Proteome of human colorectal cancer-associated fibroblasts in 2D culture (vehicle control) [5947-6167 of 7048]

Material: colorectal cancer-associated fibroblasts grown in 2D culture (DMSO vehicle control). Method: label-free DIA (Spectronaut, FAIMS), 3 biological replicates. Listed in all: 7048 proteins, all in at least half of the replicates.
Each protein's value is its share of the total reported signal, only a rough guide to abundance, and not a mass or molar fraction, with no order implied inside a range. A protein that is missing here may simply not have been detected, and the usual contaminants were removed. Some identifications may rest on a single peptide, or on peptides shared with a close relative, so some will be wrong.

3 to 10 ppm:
{"gene": "ABHD17B", "description": "Alpha/beta hydrolase domain-containing protein 17B"}
{"gene": "ADAT1", "description": "tRNA-specific adenosine deaminase 1"}
{"gene": "ADPRM", "description": "Manganese-dependent ADP-ribose/CDP-alcohol diphosphatase"}
{"gene": "ADSS1", "description": "Adenylosuccinate synthetase isozyme 1"}
{"gene": "AHCYL2", "description": "Adenosylhomocysteinase 3"}
{"gene": "ALG10/ALG10B", "description": "Dol-P-Glc:Glc(2)Man(9)GlcNAc(2)-PP-Dol alpha-1,2-glucosyltransferase"}
{"gene": "ANAPC16", "description": "Anaphase-promoting complex subunit 16"}
{"gene": "AOX1", "description": "Aldehyde oxidase"}
{"gene": "APBA1", "description": "Amyloid-beta A4 precursor protein-binding family A member 1"}
{"gene": "ARGLU1", "description": "Arginine and glutamate-rich protein 1"}
{"gene": "ATP11B", "description": "Phospholipid-transporting ATPase IF"}
{"gene": "ATPAF2", "description": "ATP synthase mitochondrial F1 complex assembly factor 2"}
{"gene": "BAZ1A", "description": "Bromodomain adjacent to zinc finger domain protein 1A"}
{"gene": "BLTP1", "description": "Bridge-like lipid transfer protein family member 1"}
{"gene": "BLTP2", "description": "Bridge-like lipid transfer protein family member 2"}
{"gene": "BMPR2", "description": "Bone morphogenetic protein receptor type-2"}
{"gene": "BST2", "description": "Bone marrow stromal antigen 2"}
{"gene": "C15orf61", "description": "Uncharacterized protein C15orf61"}
{"gene": "C2orf76", "description": "UPF0538 protein C2orf76"}
{"gene": "CACNB2", "description": "Voltage-dependent L-type calcium channel subunit beta-2"}
{"gene": "CAMKK2", "description": "Calcium/calmodulin-dependent protein kinase kinase 2"}
{"gene": "CASP9", "description": "Caspase-9"}
{"gene": "CBR4", "description": "3-oxoacyl-[acyl-carrier-protein] reductase"}
{"gene": "CCDC80", "description": "Coiled-coil domain-containing protein 80"}
{"gene": "CCDC92", "description": "Coiled-coil domain-containing protein 92"}
{"gene": "CCNYL1", "description": "Cyclin-Y-like protein 1"}
{"gene": "CD14", "description": "Monocyte differentiation antigen CD14"}
{"gene": "CDC37L1", "description": "Hsp90 co-chaperone Cdc37-like 1"}
{"gene": "CDKAL1", "description": "Threonylcarbamoyladenosine tRNA methylthiotransferase"}
{"gene": "CEPT1", "description": "Choline/ethanolaminephosphotransferase 1"}
{"gene": "CETN2", "description": "Centrin-2"}
{"gene": "CHSY1", "description": "Chondroitin sulfate synthase 1"}
{"gene": "CKAP2L", "description": "Cytoskeleton-associated protein 2-like"}
{"gene": "CLDN11", "description": "Claudin-11"}
{"gene": "CMSS1", "description": "Protein CMSS1"}
{"gene": "COA7", "description": "Cytochrome c oxidase assembly factor 7"}
{"gene": "COL11A1", "description": "Collagen alpha-1(XI) chain"}
{"gene": "CPEB2", "description": "Cytoplasmic polyadenylation element-binding protein 2"}
{"gene": "CTNND2", "description": "Catenin delta-2"}
{"gene": "CUEDC1", "description": "CUE domain-containing protein 1"}
{"gene": "DCAF10", "description": "DDB1- and CUL4-associated factor 10"}
{"gene": "DDX59", "description": "Probable ATP-dependent RNA helicase DDX59"}
{"gene": "DEPDC5", "description": "GATOR1 complex protein DEPDC5"}
{"gene": "DHRS13", "description": "Dehydrogenase/reductase SDR family member 13"}
{"gene": "DPY19L3", "description": "Protein C-mannosyl-transferase DPY19L3"}
{"gene": "DTNBP1", "description": "Dysbindin"}
{"gene": "DUS3L", "description": "tRNA-dihydrouridine(47) synthase [NAD(P)(+)]-like"}
{"gene": "DYNC2LI1", "description": "Cytoplasmic dynein 2 light intermediate chain 1"}
{"gene": "ECT2", "description": "Protein ECT2"}
{"gene": "EFCC1", "description": "EF-hand and coiled-coil domain-containing protein 1"}
{"gene": "EHMT2", "description": "Histone-lysine N-methyltransferase EHMT2"}
{"gene": "ELOA", "description": "Elongin-A"}
{"gene": "ERCC1", "description": "DNA excision repair protein ERCC-1"}
{"gene": "FAM3A", "description": "Protein FAM3A"}
{"gene": "FERRY3", "description": "Ferry endosomal RAB5 effector complex subunit 3"}
{"gene": "FIBIN", "description": "Fin bud initiation factor homolog"}
{"gene": "FOSL2", "description": "Fos-related antigen 2"}
{"gene": "FURIN", "description": "Furin"}
{"gene": "GALNT4", "description": "Polypeptide N-acetylgalactosaminyltransferase 4"}
{"gene": "GARRE1", "description": "Granule associated Rac and RHOG effector protein 1"}
{"gene": "GAS6", "description": "Growth arrest-specific protein 6"}
{"gene": "GBP3", "description": "Guanylate-binding protein 3"}
{"gene": "GNL3L", "description": "Guanine nucleotide-binding protein-like 3-like protein"}
{"gene": "GPCPD1", "description": "Glycerophosphocholine phosphodiesterase GPCPD1"}
{"gene": "GPR176", "description": "G-protein coupled receptor 176"}
{"gene": "GTF2H4", "description": "General transcription factor IIH subunit 4"}
{"gene": "HLCS", "description": "Biotin--protein ligase"}
{"gene": "HPS4", "description": "BLOC-3 complex member HPS4"}
{"gene": "IFI44", "description": "Interferon-induced protein 44"}
{"gene": "IGFBP3", "description": "Insulin-like growth factor-binding protein 3"}
{"gene": "IL4R", "description": "Interleukin-4 receptor subunit alpha"}
{"gene": "INTS15", "description": "Integrator complex subunit 15"}
{"gene": "IRS2", "description": "Insulin receptor substrate 2"}
{"gene": "JAM3", "description": "Junctional adhesion molecule C"}
{"gene": "JUNB", "description": "Transcription factor JunB"}
{"gene": "KAT5", "description": "Histone acetyltransferase KAT5"}
{"gene": "KCTD16", "description": "BTB/POZ domain-containing protein KCTD16"}
{"gene": "KIFAP3", "description": "Kinesin-associated protein 3"}
{"gene": "KLHDC2", "description": "Kelch domain-containing protein 2"}
{"gene": "KLHL29", "description": "Kelch-like protein 29"}
{"gene": "KLHL36", "description": "Kelch-like protein 36"}
{"gene": "LACC1", "description": "Purine nucleoside phosphorylase LACC1"}
{"gene": "LENG8", "description": "Leukocyte receptor cluster member 8"}
{"gene": "LMO4", "description": "LIM domain transcription factor LMO4"}
{"gene": "LPIN2", "description": "Phosphatidate phosphatase LPIN2"}
{"gene": "LRCH2", "description": "Leucine-rich repeat and calponin homology domain-containing protein 2"}
{"gene": "LRCH4", "description": "Leucine-rich repeat and calponin homology domain-containing protein 4"}
{"gene": "LRIG1", "description": "Leucine-rich repeats and immunoglobulin-like domains protein 1"}
{"gene": "MAMLD1", "description": "Mastermind-like domain-containing protein 1"}
{"gene": "MAZ", "description": "Myc-associated zinc finger protein"}
{"gene": "MBD3", "description": "Methyl-CpG-binding domain protein 3"}
{"gene": "MCFD2", "description": "Multiple coagulation factor deficiency protein 2"}
{"gene": "MED18", "description": "Mediator of RNA polymerase II transcription subunit 18"}
{"gene": "MEGF8", "description": "Multiple epidermal growth factor-like domains protein 8"}
{"gene": "MEN1", "description": "Menin"}
{"gene": "METTL15", "description": "12S rRNA N(4)-cytidine methyltransferase METTL15"}
{"gene": "METTL25", "description": "Probable methyltransferase-like protein 25"}
{"gene": "MFSD1", "description": "Lysosomal dipeptide transporter MFSD1"}
{"gene": "MGME1", "description": "Mitochondrial genome maintenance exonuclease 1"}
{"gene": "MICU3", "description": "Calcium uptake protein 3, mitochondrial"}
{"gene": "MOCS1", "description": "Molybdenum cofactor biosynthesis protein 1"}
{"gene": "MRPL51", "description": "Large ribosomal subunit protein mL51"}
{"gene": "MRPS18C", "description": "Small ribosomal subunit protein bS18m"}
{"gene": "MTMR10", "description": "Myotubularin-related protein 10"}
{"gene": "NATD1", "description": "Protein NATD1"}
{"gene": "NAV3", "description": "Neuron navigator 3"}
{"gene": "NFATC4", "description": "Nuclear factor of activated T-cells, cytoplasmic 4"}
{"gene": "NOA1", "description": "Nitric oxide-associated protein 1"}
{"gene": "NSRP1", "description": "Nuclear speckle splicing regulatory protein 1"}
{"gene": "NUBPL", "description": "Iron-sulfur cluster transfer protein NUBPL"}
{"gene": "NUCKS1", "description": "Nuclear ubiquitous casein and cyclin-dependent kinase substrate 1"}
{"gene": "NUDCD2", "description": "NudC domain-containing protein 2"}
{"gene": "NUDT4", "description": "Diphosphoinositol polyphosphate phosphohydrolase 2"}
{"gene": "NUDT7", "description": "Peroxisomal coenzyme A diphosphatase NUDT7"}
{"gene": "OCIAD2", "description": "OCIA domain-containing protein 2"}
{"gene": "OMA1", "description": "Metalloendopeptidase OMA1, mitochondrial"}
{"gene": "ORC2", "description": "Origin recognition complex subunit 2"}
{"gene": "ORC3", "description": "Origin recognition complex subunit 3"}
{"gene": "OSBPL6", "description": "Oxysterol-binding protein-related protein 6"}
{"gene": "PABIR2", "description": "PABIR family member 2"}
{"gene": "PAFAH2", "description": "Platelet-activating factor acetylhydrolase 2, cytoplasmic"}
{"gene": "PARS2", "description": "Probable proline--tRNA ligase, mitochondrial"}
{"gene": "PARVB", "description": "Beta-parvin"}
{"gene": "PCGF5", "description": "Polycomb group RING finger protein 5"}
{"gene": "PDCD2", "description": "Programmed cell death protein 2"}
{"gene": "PDK2", "description": "[Pyruvate dehydrogenase (acetyl-transferring)] kinase isozyme 2, mitochondrial"}
{"gene": "PFDN5", "description": "Prefoldin subunit 5"}
{"gene": "PHKG2", "description": "Phosphorylase b kinase gamma catalytic chain, liver/testis isoform"}
{"gene": "PIBF1", "description": "Progesterone-induced-blocking factor 1"}
{"gene": "PIGG", "description": "GPI ethanolamine phosphate transferase 2, catalytic subunit"}
{"gene": "PIGN", "description": "GPI ethanolamine phosphate transferase 1"}
{"gene": "PLCH1", "description": "1-phosphatidylinositol 4,5-bisphosphate phosphodiesterase eta-1"}
{"gene": "PLEKHJ1", "description": "Pleckstrin homology domain-containing family J member 1"}
{"gene": "PLIN2", "description": "Perilipin-2"}
{"gene": "PLS1", "description": "Plastin-1"}
{"gene": "PNPLA2", "description": "Patatin-like phospholipase domain-containing protein 2"}
{"gene": "POLA1", "description": "DNA polymerase alpha catalytic subunit"}
{"gene": "POLR2M", "description": "DNA-directed RNA polymerase II subunit GRINL1A"}
{"gene": "POLRMT", "description": "DNA-directed RNA polymerase, mitochondrial"}
{"gene": "PPP1R12B", "description": "Protein phosphatase 1 regulatory subunit 12B"}
{"gene": "PRKAA2", "description": "5'-AMP-activated protein kinase catalytic subunit alpha-2"}
{"gene": "PRMT7", "description": "Protein arginine N-methyltransferase 7"}
{"gene": "PRNP", "description": "Major prion protein"}
{"gene": "PROSER1", "description": "Proline and serine-rich protein 1"}
{"gene": "PTAR1", "description": "Protein prenyltransferase alpha subunit repeat-containing protein 1"}
{"gene": "PYROXD1", "description": "Pyridine nucleotide-disulfide oxidoreductase domain-containing protein 1"}
{"gene": "R3HDM1", "description": "R3H domain-containing protein 1"}
{"gene": "RAB3A", "description": "Ras-related protein Rab-3A"}
{"gene": "RAB7B", "description": "Ras-related protein Rab-7b"}
{"gene": "RBMY1B/RBMY1E/RBMY1D/…", "description": "RNA-binding motif protein, Y chromosome, family 1 member B"}
{"gene": "RC3H1", "description": "Roquin-1"}
{"gene": "RELL1", "description": "RELT-like protein 1"}
{"gene": "REXO4", "description": "RNA exonuclease 4"}
{"gene": "RFTN2", "description": "Raftlin-2"}
{"gene": "RLIG1", "description": "RNA ligase 1"}
{"gene": "RMND5A", "description": "E3 ubiquitin-protein transferase RMND5A"}
{"gene": "RNF113A", "description": "E3 ubiquitin-protein ligase RNF113A"}
{"gene": "RNF135", "description": "E3 ubiquitin-protein ligase RNF135"}
{"gene": "RNF34", "description": "E3 ubiquitin-protein ligase RNF34"}
{"gene": "RPL26L1", "description": "Ribosomal protein uL24-like"}
{"gene": "RPS6KA4", "description": "Ribosomal protein S6 kinase alpha-4"}
{"gene": "RPUSD3", "description": "Mitochondrial mRNA pseudouridine synthase RPUSD3"}
{"gene": "RSBN1L", "description": "Lysine-specific demethylase RSBN1L"}
{"gene": "RTKN", "description": "Rhotekin"}
{"gene": "SATB2", "description": "DNA-binding protein SATB2"}
{"gene": "SCAF1", "description": "Splicing factor, arginine/serine-rich 19"}
{"gene": "SCD", "description": "Stearoyl-CoA desaturase"}
{"gene": "SDE2", "description": "Splicing regulator SDE2"}
{"gene": "SEMA5A", "description": "Semaphorin-5A"}
{"gene": "SEPSECS", "description": "O-phosphoseryl-tRNA(Sec) selenium transferase"}
{"gene": "SETD1B", "description": "Histone-lysine N-methyltransferase SETD1B"}
{"gene": "SFXN2", "description": "Sideroflexin-2"}
{"gene": "SFXN5", "description": "Sideroflexin-5"}
{"gene": "SGMS1", "description": "Phosphatidylcholine:ceramide cholinephosphotransferase 1"}
{"gene": "SLC16A7", "description": "Monocarboxylate transporter 2"}
{"gene": "SLC25A23", "description": "Mitochondrial adenyl nucleotide antiporter SLC25A23"}
{"gene": "SLC38A10", "description": "Solute carrier family 38 member 10"}
{"gene": "SLC7A5", "description": "Large neutral amino acids transporter small subunit 1"}
{"gene": "SPC24", "description": "Kinetochore protein Spc24"}
{"gene": "SPC25", "description": "Kinetochore protein Spc25"}
{"gene": "SPDL1", "description": "Protein Spindly"}
{"gene": "SPOUT1", "description": "28S rRNA (uridine-N(3))-methyltransferase"}
{"gene": "STK11IP", "description": "Serine/threonine-protein kinase 11-interacting protein"}
{"gene": "TADA2B", "description": "Transcriptional adapter 2-beta"}
{"gene": "TAX1BP1", "description": "Tax1-binding protein 1"}
{"gene": "TBC1D12", "description": "TBC1 domain family member 12"}
{"gene": "TCF20", "description": "Transcription factor 20"}
{"gene": "TIMP2", "description": "Metalloproteinase inhibitor 2"}
{"gene": "TMEM101", "description": "Transmembrane protein 101"}
{"gene": "TMEM47", "description": "Transmembrane protein 47"}
{"gene": "TMTC4", "description": "Protein O-mannosyl-transferase TMTC4"}
{"gene": "TNK2", "description": "Activated CDC42 kinase 1"}
{"gene": "TNRC6B", "description": "Trinucleotide repeat-containing gene 6B protein"}
{"gene": "TRAF3", "description": "TNF receptor-associated factor 3"}
{"gene": "TRIM27", "description": "Zinc finger protein RFP"}
{"gene": "TRIM36", "description": "E3 ubiquitin-protein ligase TRIM36"}
{"gene": "TSC22D1", "description": "TSC22 domain family protein 1"}
{"gene": "TTK", "description": "Dual specificity protein kinase TTK"}
{"gene": "TUT1", "description": "Speckle targeted PIP5K1A-regulated poly(A) polymerase"}
{"gene": "UBAP2", "description": "Ubiquitin-associated protein 2"}
{"gene": "UBB/UBC", "description": "Polyubiquitin-B"}
{"gene": "UBE2S", "description": "Ubiquitin-conjugating enzyme E2 S"}
{"gene": "UNC119", "description": "Protein unc-119 homolog A"}
{"gene": "UNK", "description": "RING finger protein unkempt homolog"}
{"gene": "VSTM4", "description": "V-set and transmembrane domain-containing protein 4"}
{"gene": "WDR19", "description": "WD repeat-containing protein 19"}
{"gene": "WDR54", "description": "WD repeat-containing protein 54"}
{"gene": "WDR59", "description": "GATOR2 complex protein WDR59"}
{"gene": "WDTC1", "description": "WD and tetratricopeptide repeats protein 1"}
{"gene": "WIPF2", "description": "WAS/WASL-interacting protein family member 2"}
{"gene": "YRDC", "description": "Threonylcarbamoyl-AMP synthase"}
{"gene": "ZBED5", "description": "Zinc finger BED domain-containing protein 5"}
{"gene": "ZBTB11", "description": "Zinc finger and BTB domain-containing protein 11"}
{"gene": "ZFP36L2", "description": "mRNA decay activator protein ZFP36L2"}
{"gene": "ZFYVE19", "description": "Abscission/NoCut checkpoint regulator"}
{"gene": "ZNF143", "description": "Zinc finger protein 143"}
{"gene": "ZNF318", "description": "Zinc finger protein 318"}
{"gene": "ZNF346", "description": "Zinc finger protein 346"}
{"gene": "ZNF451", "description": "E3 SUMO-protein ligase ZNF451"}
{"gene": "ZNF536", "description": "Zinc finger protein 536"}
{"gene": "ZNF687", "description": "Zinc finger protein 687"}